Vibrio parahaemolyticus 50S ribosomal protein L3 (rplC) [NZ_MQUE01000014.1_prot_WP_005456132.1_43]

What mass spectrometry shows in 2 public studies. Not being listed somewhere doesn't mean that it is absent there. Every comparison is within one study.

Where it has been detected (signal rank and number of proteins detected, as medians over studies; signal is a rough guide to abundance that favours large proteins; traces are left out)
* cultured cells — rank 62 of 2200 (1 study)
* biofilm — rank 62 of 1600 (1 study)

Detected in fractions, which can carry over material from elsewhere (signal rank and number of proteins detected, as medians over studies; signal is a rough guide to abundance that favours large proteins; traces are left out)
* cultured cells, culture medium — rank 110 of 1200 (1 study)

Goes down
* culture medium of Vibrio parahaemolyticus RIMD 2210633 Δhcp1 expressing TfoX, grown in LB with arabinose; Δhcp2 (inactive T6SS2) vs hcp2 intact, both Δhcp1: 3.2× (n=3)